# Rattus norvegicus Kank4 – KN motif and ankyrin repeat domains 4

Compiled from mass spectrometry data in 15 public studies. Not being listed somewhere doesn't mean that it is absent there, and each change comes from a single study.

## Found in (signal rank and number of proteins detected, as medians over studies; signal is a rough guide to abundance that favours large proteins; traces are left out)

  trigeminal ganglion: no. 1800 of 4800 (1 study)
  neurointermediate lobe of pituitary: no. 2300 of 7400 (2 studies, 2100 to 2400)
  lung: no. 2500 of 7600 (2 studies, 2200 to 2800)
  spinal cord: no. 2800 of 6700 (2 studies, 2500 to 3100)
  glomerulus: no. 2800 of 6200 (1 study)
  hippocampus: no. 2900 of 5200 (4 studies, 2100 to 3000)
  submandibular gland: no. 2800 of 4700 (1 study)
  cerebellar white matter: no. 3200 of 4900 (1 study)
  frontal cortex: no. 3400 of 4800 (1 study)

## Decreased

  hippocampus of 8.5-month-old male rats; NHE6 knockout vs wild type: 1.4x (n=7)

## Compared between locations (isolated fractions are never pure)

  Rattus norvegicus; tubules vs glomeruli, after ex vivo perifusion: 5.2x lower (n=3)